# XELAEV_18022865mg (PH domain-containing protein) in Xenopus laevis

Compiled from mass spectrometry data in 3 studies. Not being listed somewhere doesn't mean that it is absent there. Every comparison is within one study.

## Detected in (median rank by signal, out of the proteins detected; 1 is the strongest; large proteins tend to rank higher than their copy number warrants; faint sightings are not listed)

• oocytes — no. 2300 of 5100 (1 study)

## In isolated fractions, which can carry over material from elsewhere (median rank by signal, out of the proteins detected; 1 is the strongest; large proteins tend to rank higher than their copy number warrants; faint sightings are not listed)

• egg extract, chromatin — no. 56 of 760 (2 studies, 4 to 110)

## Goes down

• sperm chromatin re-isolated from Xenopus laevis egg extract | UV-C irradiated DNA vs untreated DNA | 1.7-fold (n=4)

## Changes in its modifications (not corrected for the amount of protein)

• S109 phosphorylation (A0A974HNK3): progesterone-matured Xenopus laevis oocytes injected with HA-TRIM21 mRNA | Gwl depletion vs control antibody, 4 h after germinal vesicle breakdown | quantified only in control GVBD+4h (n=5)
• S113 phosphorylation (A0A974HNK3): progesterone-matured Xenopus laevis oocytes injected with HA-TRIM21 mRNA | Gwl depletion vs control antibody, 4 h after germinal vesicle breakdown | quantified only in control GVBD+4h (n=5)
• S410 phosphorylation (A0A974HNK3): progesterone-matured Xenopus laevis oocytes injected with HA-TRIM21 mRNA | Gwl depletion vs control antibody, 4 h after germinal vesicle breakdown | 5.5-fold lower (n=5)
• S415 phosphorylation (A0A974HNK3): progesterone-matured Xenopus laevis oocytes injected with HA-TRIM21 mRNA | Gwl depletion vs control antibody, 4 h after germinal vesicle breakdown | 6.6-fold higher (n=5)
• S83 phosphorylation (A0A974HNK3): progesterone-matured Xenopus laevis oocytes injected with HA-TRIM21 mRNA | Gwl depletion vs control antibody, 4 h after germinal vesicle breakdown | 8.6-fold higher (n=5)
• Y414 phosphorylation (A0A974HNK3): progesterone-matured Xenopus laevis oocytes injected with HA-TRIM21 mRNA | Gwl depletion vs control antibody, 4 h after germinal vesicle breakdown | 6.1-fold higher (n=5)